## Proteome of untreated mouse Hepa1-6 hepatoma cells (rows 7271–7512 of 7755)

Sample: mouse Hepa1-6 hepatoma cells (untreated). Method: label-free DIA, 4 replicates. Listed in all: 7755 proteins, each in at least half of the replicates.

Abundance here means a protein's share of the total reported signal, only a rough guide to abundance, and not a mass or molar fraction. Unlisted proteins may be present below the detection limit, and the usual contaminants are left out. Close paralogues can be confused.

Rank	Symbol	Name	Abundance (ppm)	Seen in
7271	Cflar	CASP8 and FADD-like apoptosis regulator	0.32	4/4
7272	Dgkz	Diacylglycerol kinase zeta	0.32	4/4
7273	Scel	Sciellin	0.32	2/4
7274	Fuca2	Plasma alpha-L-fucosidase	0.31	4/4
7275	Bcl9l	B-cell CLL/lymphoma 9-like protein	0.31	4/4
7276	Ago3	Protein argonaute-3	0.31	4/4
7277	Coa8	Cytochrome c oxidase assembly factor 8	0.31	4/4
7278	Rb1	Retinoblastoma-associated protein	0.31	3/4
7279	Zmynd19	Zinc finger MYND domain-containing protein 19	0.31	4/4
7280	Kiaa0753	Protein moonraker	0.31	2/4
7281	Bmp2k	BMP-2-inducible protein kinase	0.31	4/4
7282	Ubl5	Ubiquitin-like protein 5	0.31	4/4
7283	Mterf2	Transcription termination factor 2, mitochondrial	0.31	4/4
7284	Tmem37	Voltage-dependent calcium channel gamma-like subunit	0.31	3/4
7285	Siah1a	E3 ubiquitin-protein ligase SIAH1A	0.3	4/4
7286	Ankrd9	Ankyrin repeat domain-containing protein 9	0.3	4/4
7287	Cep43	Centrosomal protein 43	0.3	4/4
7288	Polh	DNA polymerase eta	0.3	4/4
7289	Vangl2	Vang-like protein 2	0.29	4/4
7290	Ip6k2	Inositol hexakisphosphate kinase 2	0.29	2/4
7291	Snupn	Snurportin-1	0.29	4/4
7292	Setdb2	Histone-lysine N-methyltransferase SETDB2	0.29	3/4
7293	Cep250	Centrosome-associated protein CEP250	0.29	4/4
7294	Ccdc61	Centrosomal protein CCDC61	0.29	4/4
7295	Pdk4	[Pyruvate dehydrogenase (acetyl-transferring)] kinase isozyme 4, mitochondrial	0.28	4/4
7296	Tcp11l1	T-complex protein 11-like protein 1	0.28	4/4
7297	Rce1	CAAX prenyl protease 2	0.28	4/4
7298	Fgfr1	Fibroblast growth factor receptor 1	0.28	4/4
7299	Fam120b	Constitutive coactivator of peroxisome proliferator-activated receptor gamma	0.28	4/4
7300	Foxp1	Forkhead box protein P1	0.28	4/4
7301	Mindy2	Ubiquitin carboxyl-terminal hydrolase MINDY-2	0.28	4/4
7302	Tspan4	Tetraspanin-4	0.28	4/4
7303	Ablim1	Actin-binding LIM protein 1	0.27	4/4
7304	Slc29a3	Equilibrative nucleoside transporter 3	0.27	4/4
7305	Spire1	Protein spire homolog 1	0.27	4/4
7306	Desi2	Deubiquitinase DESI2	0.27	4/4
7307	Zbed3	Zinc finger BED domain-containing protein 3	0.27	4/4
7308	Irgm2	Immunity-related GTPase family M protein 2	0.27	4/4
7309	Ubash3b	Ubiquitin-associated and SH3 domain-containing protein B	0.27	4/4
7310	Ap5b1	AP-5 complex subunit beta-1	0.27	4/4
7311	Foxo1	Forkhead box protein O1	0.27	4/4
7312	Fam210b	Protein FAM210B, mitochondrial	0.27	4/4
7313	Kat5	Histone acetyltransferase KAT5	0.27	4/4
7314	Pnkd	Probable thioesterase PNKD	0.26	4/4
7315	Chd6	Chromodomain-helicase-DNA-binding protein 6	0.26	3/4
7316	Pcgf1	Polycomb group RING finger protein 1	0.26	4/4
7317	Rassf7	Ras association domain-containing protein 7	0.26	4/4
7318	Parp16	Protein mono-ADP-ribosyltransferase PARP16	0.26	4/4
7319	Hps4	BLOC-3 complex member HPS4	0.26	4/4
7320	Sardh	Sarcosine dehydrogenase, mitochondrial	0.26	4/4
7321	Polm	DNA-directed DNA/RNA polymerase mu	0.26	4/4
7322	Uhmk1	Serine/threonine-protein kinase Kist	0.25	4/4
7323	Brpf3	Bromodomain and PHD finger-containing protein 3	0.25	4/4
7324	Ccdc120	Coiled-coil domain-containing protein 120	0.25	3/4
7325	Sp2	Transcription factor Sp2	0.24	4/4
7326	Wwox	WW domain-containing oxidoreductase	0.24	4/4
7327	Kmt5c	Histone-lysine N-methyltransferase KMT5C	0.24	2/4
7328	Arhgef10	Rho guanine nucleotide exchange factor 10	0.24	4/4
7329	Tysnd1	Peroxisomal leader peptide-processing protease	0.24	4/4
7330	Xylb	Xylulose kinase	0.24	4/4
7331	Tbc1d24	TBC1 domain family member 24	0.23	4/4
7332	Gm2a	Ganglioside GM2 activator	0.23	4/4
7333	Clec16a	Protein CLEC16A	0.23	4/4
7334	Znrf1	E3 ubiquitin-protein ligase ZNRF1	0.23	4/4
7335	Supt20h	Transcription factor SPT20 homolog	0.23	4/4
7336	Btbd10	BTB/POZ domain-containing protein 10	0.23	4/4
7337	Tmem41a	Transmembrane protein 41A	0.23	4/4
7338	Znf740	Zinc finger protein 740	0.23	4/4
7339	Cep162	Centrosomal protein of 162 kDa	0.23	4/4
7340	Cyp4v2	Cytochrome P450 4V2	0.23	4/4
7341	Tent4a	Terminal nucleotidyltransferase 4A	0.23	4/4
7342	Gbp2	Guanylate-binding protein 2	0.23	4/4
7343	Creb3	Cyclic AMP-responsive element-binding protein 3	0.22	2/4
7344	Mtf1	Metal regulatory transcription factor 1	0.22	4/4
7345	Mpzl2	Myelin protein zero-like protein 2	0.22	4/4
7346	Klf16	Krueppel-like factor 16	0.22	4/4
7347	Dgkq	Diacylglycerol kinase theta	0.22	4/4
7348	Zfp91	E3 ubiquitin-protein ligase ZFP91	0.22	4/4
7349	Mppe1	Metallophosphoesterase 1	0.22	4/4
7350	Abhd17c	Alpha/beta hydrolase domain-containing protein 17C	0.22	4/4
7351	Chd5	Chromodomain-helicase-DNA-binding protein 5	0.22	2/4
7352	Mfsd3	Major facilitator superfamily domain-containing protein 3	0.21	4/4
7353	C2cd2l	Phospholipid transfer protein C2CD2L	0.21	4/4
7354	Lif	Leukemia inhibitory factor	0.21	4/4
7355	Det1	DET1 homolog	0.21	4/4
7356	Neil3	Endonuclease 8-like 3	0.21	4/4
7357	Colec12	Collectin-12	0.21	3/4
7358	Mettl18	Histidine protein methyltransferase 1 homolog	0.21	4/4
7359	Nanos1	Nanos homolog 1	0.21	4/4
7360	Amz2	Archaemetzincin-2	0.21	3/4
7361	Dlc1	Rho GTPase-activating protein 7	0.21	4/4
7362	Tnks2	Poly [ADP-ribose] polymerase tankyrase-2	0.2	4/4
7363	Slc25a26	Mitochondrial S-adenosylmethionine carrier protein	0.2	4/4
7364	Klf10	Krueppel-like factor 10	0.2	4/4
7365	Snapc2	snRNA-activating protein complex subunit 2	0.2	4/4
7366	Cep120	Centrosomal protein of 120 kDa	0.2	4/4
7367	Dzip3	E3 ubiquitin-protein ligase DZIP3	0.2	4/4
7368	Asb8	Ankyrin repeat and SOCS box protein 8	0.2	4/4
7369	Hlcs	Biotin--protein ligase	0.2	4/4
7370	Proser1	Proline and serine-rich protein 1	0.2	4/4
7371	Mastl	Serine/threonine-protein kinase greatwall	0.2	4/4
7372	Cep44	Centrosomal protein of 44 kDa	0.2	3/4
7373	Kansl2	KAT8 regulatory NSL complex subunit 2	0.2	4/4
7374	Znf654	Zinc finger protein 654	0.2	4/4
7375	Gnptab	N-acetylglucosamine-1-phosphotransferase subunits alpha/beta	0.2	4/4
7376	Pex10	Peroxisome biogenesis factor 10	0.2	4/4
7377	Rbm12b1	RNA-binding protein 12B-A	0.19	4/4
7378	Dnajc30	DnaJ homolog subfamily C member 30, mitochondrial	0.19	4/4
7379	Cerk	Ceramide kinase	0.19	3/4
7380	Zc3h3	Zinc finger CCCH domain-containing protein 3	0.19	4/4
7381	Tmco3	Transmembrane and coiled-coil domain-containing protein 3	0.19	4/4
7382	C2	Complement C2	0.19	3/4
7383	Znf672	Zinc finger protein 672	0.19	4/4
7384	Mthfd2l	Bifunctional methylenetetrahydrofolate dehydrogenase/cyclohydrolase 2, mitochondrial	0.19	4/4
7385	Sass6	Spindle assembly abnormal protein 6 homolog	0.19	4/4
7386	Sppl2b	Signal peptide peptidase-like 2B	0.18	4/4
7387	Fbxo45	F-box/SPRY domain-containing protein 1	0.18	4/4
7388	Ift56	Intraflagellar transport protein 56	0.18	4/4
7389	Faap100	Fanconi anemia core complex-associated protein 100	0.18	4/4
7390	Nr2f2	COUP transcription factor 2	0.18	4/4
7391	Znf260	Zinc finger protein 260	0.18	4/4
7392	Arhgef3	Rho guanine nucleotide exchange factor 3	0.18	4/4
7393	Recql4	ATP-dependent DNA helicase Q4	0.18	4/4
7394	Myo9a	Unconventional myosin-IXa	0.18	4/4
7395	Map2k5	Dual specificity mitogen-activated protein kinase kinase 5	0.18	4/4
7396	Naaa	N-acylethanolamine-hydrolyzing acid amidase	0.18	2/4
7397	Dapp1	Dual adapter for phosphotyrosine and 3-phosphotyrosine and 3-phosphoinositide	0.18	4/4
7398	Poc5	Centrosomal protein POC5	0.17	4/4
7399	Hycc2	Hyccin 2	0.17	4/4
7400	Mboat2	Membrane-bound glycerophospholipid O-acyltransferase 2	0.17	4/4
7401	Rbm18	Probable RNA-binding protein 18	0.17	2/4
7402	Atxn1l	Ataxin-1-like	0.17	4/4
7403	Pigm	GPI alpha-1,4-mannosyltransferase I, catalytic subunit	0.17	4/4
7404	Rsad1	Radical S-adenosyl methionine domain-containing protein 1, mitochondrial	0.17	4/4
7405	Btg3	Protein BTG3	0.17	4/4
7406	Pag1	Phosphoprotein associated with glycosphingolipid-enriched microdomains 1	0.17	4/4
7407	Pclaf	PCNA-associated factor	0.17	4/4
7408	Klf13	Krueppel-like factor 13	0.16	4/4
7409	Ticam1	TIR domain-containing adapter molecule 1	0.16	4/4
7410	Tulp4	Tubby-related protein 4	0.16	4/4
7411	Bfar	Bifunctional apoptosis regulator	0.16	4/4
7412	Dcaf10	DDB1- and CUL4-associated factor 10	0.16	4/4
7413	Nagpa	N-acetylglucosamine-1-phosphodiester alpha-N-acetylglucosaminidase	0.16	4/4
7414	Ccnf	Cyclin-F	0.16	2/4
7415	Hivep2	Transcription factor HIVEP2	0.16	4/4
7416	Fancl	E3 ubiquitin-protein ligase FANCL	0.16	4/4
7417	Smim8	Small integral membrane protein 8	0.16	4/4
7418	St6galnac4	Alpha-N-acetyl-neuraminyl-2,3-beta-galactosyl-1,3-N-acetyl-galactosaminide alpha-2,6-sialyltransferase	0.16	4/4
7419	Otud1	OTU domain-containing protein 1	0.16	4/4
7420	Il4r	Interleukin-4 receptor subunit alpha	0.16	4/4
7421	Itgb3bp	Centromere protein R	0.16	4/4
7422	Rgl1	Ral guanine nucleotide dissociation stimulator-like 1	0.16	4/4
7423	Adcy9	Adenylate cyclase type 9	0.15	4/4
7424	Prr16	Protein Largen	0.15	4/4
7425	Rarg	Retinoic acid receptor gamma	0.15	4/4
7426	Mapk6	Mitogen-activated protein kinase 6	0.15	4/4
7427	Tob1	Protein Tob1	0.15	3/4
7428	Capn15	Calpain-15	0.15	4/4
7429	Rad51d	DNA repair protein RAD51 homolog 4	0.15	4/4
7430	Znf235	Zinc finger protein 235	0.15	3/4
7431	Bhlhe40	Class E basic helix-loop-helix protein 40	0.15	4/4
7432	Usp53	Ubiquitin carboxyl-terminal hydrolase 53	0.15	4/4
7433	Rnf146	E3 ubiquitin-protein ligase RNF146	0.15	3/4
7434	Nt5m	5'(3')-deoxyribonucleotidase, mitochondrial	0.15	3/4
7435	Vezt	Vezatin	0.15	4/4
7436	Trmt2b	tRNA (uracil-5-)-methyltransferase homolog B	0.15	4/4
7437	Ube2j2	Ubiquitin-conjugating enzyme E2 J2	0.14	4/4
7438	Nos1ap	Carboxyl-terminal PDZ ligand of neuronal nitric oxide synthase protein	0.14	4/4
7439	Gas6	Growth arrest-specific protein 6	0.14	3/4
7440	Fkrp	Ribitol 5-phosphate transferase FKRP	0.14	4/4
7441	Cnst	Consortin	0.14	4/4
7442	Prr3	Proline-rich protein 3	0.14	4/4
7443	Ttc7b	Tetratricopeptide repeat protein 7B	0.14	4/4
7444	Zbtb4	Zinc finger and BTB domain-containing protein 4	0.14	4/4
7445	Polg2	DNA polymerase subunit gamma-2	0.14	4/4
7446	Oser1	Oxidative stress-responsive serine-rich protein 1	0.14	4/4
7447	Znf335	Zinc finger protein 335	0.14	4/4
7448	Nudt18	8-oxo-dGDP phosphatase NUDT18	0.14	4/4
7449	Sh2b3	SH2B adapter protein 3	0.14	4/4
7450	Cdc7	Cell division cycle 7-related protein kinase	0.13	4/4
7451	Rusc1	AP-4 complex accessory subunit RUSC1	0.13	4/4
7452	Herc6	E3 ISG15--protein ligase Herc6	0.13	4/4
7453	Cyria	CYFIP-related Rac1 interactor A	0.13	4/4
7454	Cspp1	Centrosome and spindle pole associated protein 1	0.13	4/4
7455	Chfr	E3 ubiquitin-protein ligase CHFR	0.13	4/4
7456	Znf768	Zinc finger protein 768	0.13	4/4
7457	Cntrl	Centriolin	0.13	4/4
7458	Cfi	Complement factor I	0.13	2/4
7459	Zbtb45	Zinc finger and BTB domain-containing protein 45	0.13	4/4
7460	Adgrg1	Adhesion G-protein coupled receptor G1	0.13	4/4
7461	Zfp37	Zinc finger protein 37	0.13	4/4
7462	Tgif1	Homeobox protein TGIF1	0.13	4/4
7463	Zmym3	Zinc finger MYM-type protein 3	0.13	3/4
7464	Acvr1b	Activin receptor type-1B	0.13	4/4
7465	Cachd1	VWFA and cache domain-containing protein 1	0.13	4/4
7466	Tmub1	Transmembrane and ubiquitin-like domain-containing protein 1	0.12	4/4
7467	Itpripl1	Inositol 1,4,5-trisphosphate receptor-interacting protein-like 1	0.12	4/4
7468	Uvssa	UV-stimulated scaffold protein A	0.12	2/4
7469	Fam13b	Protein FAM13B	0.12	2/4
7470	Q3TTL0	Uncharacterized protein C3orf38 homolog	0.12	4/4
7471	Zfyve26	Zinc finger FYVE domain-containing protein 26	0.12	4/4
7472	Rspry1	RING finger and SPRY domain-containing protein 1	0.12	4/4
7473	Tom1l1	TOM1-like protein 1	0.12	4/4
7474	Btbd1	BTB/POZ domain-containing protein 1	0.12	4/4
7475	Dnm1	Dynamin-1	0.12	4/4
7476	Plekhg5	Pleckstrin homology domain-containing family G member 5	0.12	2/4
7477	Senp2	Sentrin-specific protease 2	0.12	4/4
7478	Ing1	Inhibitor of growth protein 1	0.11	4/4
7479	Pim1	Serine/threonine-protein kinase pim-1	0.11	2/4
7480	Asb1	Ankyrin repeat and SOCS box protein 1	0.11	4/4
7481	Stil	SCL-interrupting locus protein homolog	0.11	4/4
7482	Amotl2	Angiomotin-like protein 2	0.11	4/4
7483	Fnip1	Folliculin-interacting protein 1	0.11	4/4
7484	Kics2	KICSTOR subunit 2	0.11	3/4
7485	Nxt2	NTF2-related export protein 2	0.11	4/4
7486	Axin1	Axin-1	0.11	4/4
7487	Itgb1bp1	Integrin beta-1-binding protein 1	0.11	4/4
7488	Ccser2	Serine-rich coiled-coil domain-containing protein 2	0.11	4/4
7489	Grhl2	Grainyhead-like protein 2 homolog	0.1	3/4
7490	Bach1	Transcription regulator protein BACH1	0.1	4/4
7491	Fanca	Fanconi anemia group A protein homolog	0.1	4/4
7492	Abcd4	Lysosomal cobalamin transporter ABCD4	0.1	4/4
7493	Trim11	E3 ubiquitin-protein ligase TRIM11	0.1	4/4
7494	Anks4b	Ankyrin repeat and SAM domain-containing protein 4B	0.1	4/4
7495	Cp	Ceruloplasmin	0.1	4/4
7496	Arl6ip1	ADP-ribosylation factor-like protein 6-interacting protein 1	0.099	2/4
7497	Fpgt	Fucose-1-phosphate guanylyltransferase	0.099	3/4
7498	Fem1aa	Protein fem-1 homolog A-A	0.098	4/4
7499	Eurl	Protein EURL homolog	0.098	4/4
7500	Kifc3	Kinesin-like protein KIFC3	0.097	4/4
7501	Rnf5	E3 ubiquitin-protein ligase RNF5	0.097	4/4
7502	Srr	Serine racemase	0.096	3/4
7503	Slc25a38	Mitochondrial glycine transporter	0.095	4/4
7504	Fancc	Fanconi anemia group C protein homolog	0.094	4/4
7505	Bora	Protein aurora borealis	0.094	3/4
7506	Lin37	Protein lin-37 homolog	0.093	4/4
7507	Dtx4	E3 ubiquitin-protein ligase DTX4	0.093	3/4
7508	Rint1	RAD50-interacting protein 1	0.093	4/4
7509	Mib2	E3 ubiquitin-protein ligase MIB2	0.093	4/4
7510	Dcaf6	DDB1- and CUL4-associated factor 6	0.091	4/4
7511	Trim68	E3 ubiquitin-protein ligase TRIM68	0.089	3/4
7512	Ogg1	N-glycosylase/DNA lyase	0.088	4/4